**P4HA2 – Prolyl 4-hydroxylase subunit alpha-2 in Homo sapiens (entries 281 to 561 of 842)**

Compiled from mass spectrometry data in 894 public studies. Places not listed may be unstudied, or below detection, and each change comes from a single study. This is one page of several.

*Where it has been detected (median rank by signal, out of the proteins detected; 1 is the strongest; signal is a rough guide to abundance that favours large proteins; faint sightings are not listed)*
diffuse intrinsic pontine glioma cells: rank 1400 of 3800 (1 study)
glioblastoma cells: rank 1900 of 6800 (4 studies, 120 to 3100)
colon organoids: rank 2000 of 7500 (1 study)
pancreatic tumor stroma: rank 1000 of 1900 (1 study)
cervical squamous cell carcinoma cells: rank 1900 of 6300 (1 study)
iPSC-derived cardiomyocytes: rank 1900 of 6200 (5 studies, 240 to 3600)
synovial membrane: rank 2000 of 7000 (1 study)
exocrine pancreas parenchyma: rank 1800 of 5900 (1 study)
SKOV3-IP1 cells: rank 1900 of 6300 (1 study)
ECRF24 cells: rank 1400 of 3300 (1 study)
WM239A cells: rank 2000 of 7200 (1 study)
SW1710 cells: rank 1200 of 2500 (1 study)
HGEK-16 gingival keratinocytes (Homo sapiens with Aggregatibacter aphrophilus): rank 1400 of 3300 (1 study)
A549-hACE2 cells (Homo sapiens with Severe acute respiratory syndrome coronavirus 2): rank 2000 of 6700 (1 study)
Caco-2 cells (Homo sapiens with Severe acute respiratory syndrome coronavirus 2): rank 1700 of 5100 (4 studies, 1400 to 2000)
NCI-H1975 cells: rank 2200 of 7900 (1 study)
adipocytes: rank 1400 of 3000 (1 study)
A549 cells (Homo sapiens with Severe acute respiratory syndrome coronavirus 2): rank 1700 of 4500 (3 studies, 1500 to 1700)
cancer cell lines: rank 2100 of 7300 (1 study)
A549 cells: rank 2000 of 6300 (26 studies, middle half 1600 to 2400)
MCF-7 cells: rank 2100 of 6600 (18 studies, middle half 1600 to 2600)
pancreatic tumor: rank 1800 of 5100 (4 studies, 1400 to 2600)
dermal lymphatic endothelial cells: rank 1700 of 4600 (1 study)
NCI-H2030 cells: rank 2000 of 6500 (2 studies, 1400 to 2600)
PC-3 cells: rank 2000 of 6400 (9 studies, middle half 1600 to 2100)
iPSC-derived myoblasts: rank 1900 of 5700 (1 study)
iPSC-derived midbrain dopaminergic neurons: rank 2100 of 6800 (2 studies, 780 to 3400)
outer annulus fibrosus: rank 1000 of 1500 (1 study)
aortic endothelial cells: rank 2000 of 6100 (2 studies, 1500 to 2500)
Caco-2 cells: rank 1900 of 5200 (5 studies, 1000 to 2100)
bile duct: rank 1800 of 4600 (1 study)
hepatic progenitor cells: rank 1500 of 3400 (1 study)
PEO1 cells: rank 2100 of 6300 (1 study)
lung: rank 1900 of 5300 (6 studies, 1300 to 4000)
1321N1 cells: rank 2700 of 11000 (1 study)
GP2d cells: rank 2100 of 6200 (1 study)
IGROV1 cells: rank 1900 of 5200 (1 study)
LN-229 cells: rank 1200 of 2000 (2 studies, 490 to 1800)
COR-L24 cells: rank 2400 of 8500 (1 study)
skin: rank 1900 of 5000 (4 studies, 1400 to 3300)
Huh7 cells (Homo sapiens with Zika virus): rank 1100 of 1800 (1 study)
HK-2 cells: rank 1800 of 4600 (2 studies, 400 to 3200)
sonicate fluid: rank 1400 of 2700 (1 study)
ACHN cells: rank 1600 of 3400 (1 study)
SW480 cells: rank 2200 of 6700 (8 studies, middle half 1700 to 2500)
OVSAHO cells: rank 1900 of 5000 (1 study)
HaCaT cells: rank 2200 of 7100 (4 studies, 1300 to 3000)
JHOC-5 cells: rank 2200 of 6900 (2 studies, 2100 to 2400)
MIA PaCa-2 cells: rank 2000 of 5600 (8 studies, middle half 1900 to 2500)
aortic valve: rank 1700 of 3800 (1 study)
heart: rank 1400 of 2800 (1 study)
SF188 cells: rank 1400 of 2800 (1 study)
thyroid gland: rank 1800 of 4100 (2 studies, 1400 to 2100)
iPSC-derived cardiac cells: rank 2300 of 6800 (1 study)
prostate cancer cells: rank 2500 of 8400 (2 studies, 760 to 4300)
OMM2.3 cells: rank 1600 of 3300 (1 study)
MCF7 and T47D cells: rank 2400 of 7400 (1 study)
RC-K8 cells: rank 2500 of 7800 (1 study)
dermal microvascular endothelial cells: rank 2300 of 6700 (2 studies, 2200 to 2400)
gastric cancer cell lines: rank 2500 of 7500 (1 study)
H1975 cells: rank 1600 of 3000 (1 study)
LN-18 cells: rank 1400 of 2300 (1 study)
pancreatic duct-like organoids: rank 2100 of 5200 (2 studies, 1300 to 2800)
hESC-derived organoids: rank 2400 of 7200 (1 study)
SUM159PT cells: rank 2100 of 5600 (5 studies, 1000 to 3900)
EGI-1 cells: rank 2200 of 5800 (1 study)
HAP1 cells: rank 2400 of 7100 (9 studies, middle half 1900 to 3100)
glioblastoma stem cells: rank 1600 of 2900 (2 studies, 1300 to 1800)
A549 cells (Homo sapiens with Influenza B virus): rank 2100 of 5300 (1 study)
MDA-MB-468 cells: rank 2400 of 6700 (3 studies, 2100 to 3300)
endometrium: rank 1800 of 4000 (1 study)
BxPC-3 cells: rank 1700 of 3400 (2 studies)
Caki-2 cells: rank 1700 of 3300 (1 study)
KCNR cells: rank 2700 of 8700 (1 study)
OV81.2 cells: rank 2500 of 7200 (1 study)
293T cells: rank 2600 of 7600 (1 study)
SK-MEL-147 cells: rank 2700 of 8000 (1 study)
NCI-H1568 cells: rank 2500 of 7200 (1 study)
breast: rank 2300 of 5900 (1 study)
293T cells (Homo sapiens with Severe acute respiratory syndrome coronavirus 2): rank 2600 of 7600 (1 study)
A549 cells (Homo sapiens with Influenza A virus): rank 2800 of 8600 (3 studies, 2200 to 2800)
kidney organoids: rank 2000 of 4200 (1 study)
T47D cells: rank 2100 of 4800 (5 studies, 1600 to 3000)
KBM-7 cells: rank 2600 of 7500 (1 study)
breast tumor: rank 2100 of 4600 (5 studies, 1300 to 2600)
trophectoderm-like cells: rank 2900 of 8600 (1 study)
D283 Med cells: rank 3000 of 9600 (1 study)
AGS cells: rank 2200 of 5300 (3 studies, 1900 to 2300)
osteosarcoma cells: rank 2600 of 7100 (1 study)
pancreatic stroma: rank 2300 of 5300 (1 study)
SCC13 cells: rank 2100 of 4400 (1 study)
DLD-1 cells: rank 2100 of 4600 (7 studies, 1500 to 3300)
intrahepatic cholangiocarcinoma cell lines: rank 1600 of 2700 (1 study)
OE33 cells: rank 2300 of 5500 (1 study)
ovarian tumor: rank 2700 of 7300 (3 studies, 1600 to 3500)
ovarian carcinoma: rank 2100 of 4400 (1 study)
VL-17A cells: rank 2500 of 6100 (1 study)
A375 cells: rank 2500 of 6000 (13 studies, middle half 1800 to 2900)
SH-SY5Y cells: rank 2800 of 7500 (10 studies, middle half 1900 to 3800)
HEK293 cells: rank 2600 of 6800 (37 studies, middle half 2000 to 3100)
HEK293T cells (Homo sapiens with Severe acute respiratory syndrome coronavirus 2): rank 2300 of 5200 (1 study)
A549-ACE2 cells (Homo sapiens with Severe acute respiratory syndrome-related coronavirus): rank 2400 of 5700 (1 study)
tumor pericytes: rank 2400 of 5600 (1 study)
glioma stem cells: rank 2700 of 7000 (3 studies, 1500 to 2700)
T24 cells: rank 2600 of 6400 (2 studies, 1600 to 3600)
cardiac organoids: rank 2400 of 5100 (2 studies, 1300 to 3400)
LS180 cells: rank 3400 of 11000 (1 study)
metastatic pancreatic ductal adenocarcinoma tumor: rank 2800 of 7000 (1 study)
HEK293T cells: rank 2600 of 6300 (30 studies, middle half 2200 to 3500)
HL-60 cells: rank 2000 of 3800 (1 study)
LS1034 cells: rank 2900 of 7900 (1 study)
craniopharyngioma: rank 2000 of 3600 (1 study)
temporal artery: rank 2100 of 4200 (1 study)
A2780 cells: rank 2900 of 7300 (3 studies, 2700 to 3200)
left atrium: rank 2400 of 5300 (1 study)
epithelial cells: rank 1800 of 2900 (1 study)
pancreatic cancer cell lines: rank 2000 of 3500 (1 study)
skin organoid epidermis: rank 2900 of 7100 (1 study)
A549-ACE2 cells: rank 2600 of 5700 (3 studies, 1000 to 3000)
skin tumor: rank 2800 of 6500 (1 study)
Merkel cell carcinoma xenograft tumor (Homo sapiens with Mus musculus): rank 3600 of 11000 (1 study)
HSC-6 cells: rank 2000 of 3200 (1 study)
RKO cells: rank 2900 of 7100 (4 studies, 1800 to 4300)
SiHa cells (Homo sapiens with Human papillomavirus type 16): rank 2200 of 3900 (1 study)
pancreas: rank 2800 of 6400 (2 studies, 1500 to 4100)
BLM cells: rank 3100 of 7700 (1 study)
teratoma: rank 2000 of 3400 (1 study)
anterior lens capsule: rank 2600 of 5500 (1 study)
A549-ACE2 cells (Homo sapiens with Severe acute respiratory syndrome coronavirus 2): rank 2600 of 5700 (3 studies, 1700 to 3000)
right atrium: rank 2500 of 5200 (2 studies, 2500 to 2600)
SNU-C5 cells (Homo sapiens with Escherichia coli): rank 3400 of 9100 (1 study)
bladder cancer cell lines: rank 2500 of 4900 (1 study)
NCI-H660 cells: rank 3500 of 9500 (1 study)
HCCLM3 cells: rank 2800 of 5800 (1 study)
C3A cells: rank 2100 of 3400 (1 study)
HCT116 cells: rank 2900 of 6000 (21 studies, middle half 2400 to 3000)
colorectal tumor: rank 2600 of 5100 (4 studies, 1900 to 4200)
HPAF-II cells: rank 2200 of 3400 (2 studies, 1300 to 3100)
hepatocyte spheroids: rank 2100 of 3200 (3 studies, 1600 to 2500)
pancreatic tumor epithelium: rank 2100 of 3200 (1 study)
OVCAR-3 cells: rank 3500 of 8700 (2 studies, 2900 to 4100)
143B cells: rank 2500 of 4500 (1 study)
OVCAR-8 cells: rank 3000 of 6300 (2 studies, 2800 to 3200)
Ewing sarcoma cells: rank 3200 of 7300 (1 study)
colon: rank 2900 of 5800 (2 studies, 1800 to 4000)
K029A cells: rank 3100 of 6600 (1 study)
Huh7 xenograft tumor (Homo sapiens with Mus musculus): rank 2500 of 4400 (1 study)
tumor: rank 3000 of 6200 (1 study)
SNU-C5 cells: rank 3400 of 8000 (1 study)
UM-UC-3 cells: rank 2500 of 4100 (2 studies, 1500 to 3500)
H1299 cells: rank 2900 of 5700 (2 studies, 2200 to 3700)
differentiated neurons: rank 2200 of 3200 (1 study)
kidney tubules: rank 2700 of 5000 (1 study)
monocyte-derived macrophages: rank 3100 of 6300 (2 studies, 2800 to 3400)
melanoma: rank 3300 of 7300 (3 studies, 3200 to 3600)
transplanted colon organoids: rank 3200 of 6700 (1 study)
cortical organoids: rank 2500 of 4100 (2 studies, 2000 to 3000)
SK-MEL-2 cells: rank 3500 of 8000 (1 study)
differentiated neural progenitor cells: rank 3100 of 5900 (1 study)
cultured cancer cells: rank 3600 of 8300 (1 study)
mammary xenograft tumor (Homo sapiens with Mus musculus): rank 3600 of 8100 (1 study)
neural stem cells: rank 3700 of 8400 (2 studies, 2900 to 4400)
pancreatic neuroendocrine neoplasm: rank 3400 of 7000 (1 study)
iPSC-derived neurons: rank 3500 of 7500 (2 studies, 2600 to 4400)
embryonic stem cells: rank 3600 of 8000 (2 studies, 3100 to 4000)
HCT-15 cells: rank 3100 of 5900 (2 studies, 2400 to 3800)
NBL-S cells: rank 2500 of 3900 (1 study)
MNT-1 cells: rank 3100 of 5800 (2 studies, 2500 to 3700)
KM12C cells: rank 3400 of 6800 (1 study)
colorectal cancer organoids: rank 3300 of 6300 (2 studies, 3000 to 3500)
urinary bladder: rank 2800 of 4600 (1 study)
K562 cells: rank 3500 of 7300 (8 studies, middle half 2900 to 3700)
rectal cancer: rank 2600 of 4000 (1 study)
occipital artery: rank 2700 of 4200 (1 study)
HPAC cells: rank 3300 of 6100 (1 study)
RPMI 8226 cells: rank 2900 of 4900 (1 study)
Flp-In T-REx 293 cells: rank 3900 of 8300 (1 study)
PSN1 cells: rank 4000 of 8900 (1 study)
SW1990 cells: rank 3500 of 7000 (1 study)
left ventricle: rank 3200 of 5600 (2 studies, 2500 to 3800)
CaOV3 cells: rank 3000 of 5000 (1 study)
QBI-293 cells: rank 3600 of 7000 (1 study)
exocrine pancreas: rank 3500 of 6700 (1 study)
MAST109 cells: rank 4000 of 8700 (1 study)
Huh1 cells: rank 3300 of 5900 (2 studies, 2500 to 4100)
Mast97 cells: rank 4100 of 8700 (1 study)
HT-29 cells: rank 4000 of 8300 (4 studies, 3700 to 4400)
BT-474 cells: rank 3300 of 5600 (3 studies, 1900 to 4700)
stem cell-derived islets: rank 3000 of 4700 (1 study)
T-REx-293 cells: rank 3700 of 7100 (2 studies, 2900 to 4600)
KM12L4a cells: rank 3300 of 5600 (1 study)
OCI-Ly1 cells: rank 4000 of 7900 (1 study)
ovarian clear cell carcinoma cells: rank 3500 of 6100 (1 study)
A549 cells (Homo sapiens with Simian adenovirus Y25 with Severe acute respiratory syndrome coronavirus 2): rank 3600 of 6400 (1 study)
SW620 cells: rank 4000 of 7900 (1 study)
iPSC-derived neural cells: rank 4200 of 8300 (1 study)
kidney: rank 3700 of 6400 (1 study)
HEK293A cells: rank 3100 of 4400 (1 study)
thoracic aorta: rank 3800 of 6800 (1 study)
pluripotent stem cells: rank 3500 of 5600 (1 study)
LNCaP AI cells: rank 3800 of 6700 (1 study)
carotid atherosclerotic plaque: rank 3100 of 4400 (1 study)
patient-derived tumoroids: rank 3800 of 6600 (1 study)
testis: rank 3600 of 5700 (1 study)
H441 cells: rank 4200 of 7700 (2 studies, 3600 to 4800)
BT-20 cells: rank 4300 of 8100 (1 study)
KM12 cells: rank 3600 of 5500 (2 studies, 3000 to 4200)
colon goblet cells: rank 4000 of 6800 (1 study)
AML cells: rank 4000 of 6600 (1 study)
colon cancer cells: rank 3800 of 6100 (1 study)
NCI-H292 cells: rank 3800 of 6000 (1 study)
LNCaP cells: rank 4000 of 6400 (4 studies, 3100 to 5900)
induced pluripotent stem cells: rank 4400 of 7800 (9 studies, middle half 4100 to 5100)
blastocyst: rank 3800 of 5800 (1 study)
Ewing sarcoma xenograft tumors (Homo sapiens with Mus musculus): rank 3700 of 5600 (1 study)
liver: rank 3800 of 5800 (6 studies, 970 to 4900)
microglia: rank 4300 of 7200 (1 study)
THP-1 macrophages: rank 4000 of 6000 (2 studies, 3200 to 4700)
Flp-In 293 cells: rank 4500 of 7700 (1 study)
SK-N-BE(2) cells: rank 4300 of 6800 (2 studies, 3400 to 5200)
pancreatic islets: rank 4400 of 6900 (1 study)
neural progenitor cells: rank 4500 of 7500 (2 studies, 4300 to 4800)
induced neurons: rank 4300 of 6700 (2 studies, 3800 to 4800)
jejunal enterocytes: rank 4100 of 6200 (1 study)
NALM-6 cells: rank 4800 of 8100 (1 study)
MelJuSo cells: rank 4300 of 6700 (1 study)
HEK293 Flp-In cells: rank 4900 of 8400 (1 study)
NCI-H929 cells: rank 5000 of 8500 (1 study)
kidney cortex: rank 4300 of 6200 (1 study)
SW1463 cells: rank 5000 of 8600 (1 study)
BE(2)-C cells: rank 4800 of 7400 (1 study)
THP-1 macrophages (Homo sapiens with Vaccinia virus): rank 4700 of 7200 (1 study)
iPSC-derived dopaminergic neurons: rank 5300 of 8800 (1 study)
NB1 cells: rank 5200 of 8300 (2 studies, 4700 to 5700)

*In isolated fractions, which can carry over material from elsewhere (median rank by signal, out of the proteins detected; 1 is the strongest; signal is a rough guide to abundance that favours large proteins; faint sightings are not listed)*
glioblastoma cells, mitochondria-associated membranes: rank 44 of 7500 (1 study)
fibroblasts, mitochondria: rank 51 of 2300 (1 study)
fibroblasts, mitochondria-enriched membranes: rank 110 of 3100 (1 study)
adipocytes, mitochondria: rank 99 of 2000 (1 study)
HEK293T cells, REEP5-positive ER membrane vesicles: rank 180 of 3700 (1 study)
IMR-90 cells, soluble fraction: rank 260 of 7100 (1 study)
foreskin fibroblasts, cytoplasm: rank 300 of 5900 (1 study)
fibroblasts, organelles: rank 320 of 6700 (1 study)
fibroblasts, organelles (Homo sapiens with Murine respirovirus): rank 340 of 6700 (1 study)
fibroblasts, nucleus (Homo sapiens with Murine respirovirus): rank 350 of 6600 (1 study)
fibroblasts, nucleus: rank 370 of 6600 (1 study)
BJ fibroblasts, protein aggregates: rank 190 of 1500 (1 study)
PC-3 cells, membranes: rank 340 of 4600 (1 study)
HEK293T cells, SEC61b-positive ER membrane vesicles: rank 210 of 1700 (1 study)
engineered vascular tissue, ECM-enriched extract (guanidine): rank 570 of 7800 (1 study)
trophectoderm stem cells, cell surface: rank 220 of 1000 (1 study)
engineered vascular tissue, soluble extract: rank 630 of 8100 (1 study)
N/TERT keratinocytes, cell surface: rank 390 of 2800 (1 study)
trophectoderm stem cells, nanovesicles: rank 360 of 2100 (1 study)
ASC52telo cells, extracellular vesicles: rank 480 of 3700 (1 study)
U2OS cells, mitochondria: rank 370 of 2100 (1 study)
adipocytes, culture medium: rank 340 of 1600 (1 study)
SH-SY5Y cells, extracellular neuromelanin-like granules: rank 380 of 1900 (1 study)
HEK293F cells, microsomes: rank 520 of 3500 (1 study)
vascular smooth muscle cells, extracellular vesicles: rank 550 of 3900 (1 study)
U2OS cells, mitochondrial membranes: rank 570 of 3600 (1 study)
breast fibroblasts, extracellular vesicles: rank 460 of 1900 (1 study)
IMR-90 cells, lysosomes: rank 390 of 1300 (1 study)
U2OS cells, mitochondria-enriched membranes: rank 690 of 3900 (1 study)
HEK293F cells, cytoplasm: rank 890 of 5700 (1 study)
HEK293T cells, microsomes: rank 960 of 6400 (1 study)
myotubes, culture medium: rank 620 of 2500 (1 study)
pancreatic stellate cells, culture medium: rank 620 of 2100 (1 study)
virions (Human betaherpesvirus 5 with Homo sapiens): rank 730 of 2800 (1 study)
metastatic melanoma tissue, extracellular vesicles: rank 1100 of 6000 (1 study)
foreskin fibroblasts, nucleus: rank 960 of 4500 (1 study)
myoblasts, membranes: rank 830 of 3000 (1 study)
BEAS-2B cells, cytoplasm: rank 940 of 3800 (1 study)
A549 cells, early endosomes (Homo sapiens with Influenza A virus): rank 1300 of 7400 (1 study)
HBEC34-KT cells, culture medium: rank 1100 of 5000 (1 study)
SK-N-AS cells, plasma membrane: rank 1100 of 4400 (1 study)
HEK293 cells, mitochondria: rank 1400 of 7000 (2 studies, 830 to 1900)
K562 cells, mitochondria: rank 940 of 3100 (1 study)
A549 cells, late endosomes (Homo sapiens with Influenza A virus): rank 1400 of 7200 (1 study)
PC-3 cells, extracellular vesicles: rank 1000 of 3600 (1 study)
IMR-90 cells, insoluble fraction: rank 1500 of 7300 (1 study)
HCT116 cells, nucleus: rank 1200 of 4700 (1 study)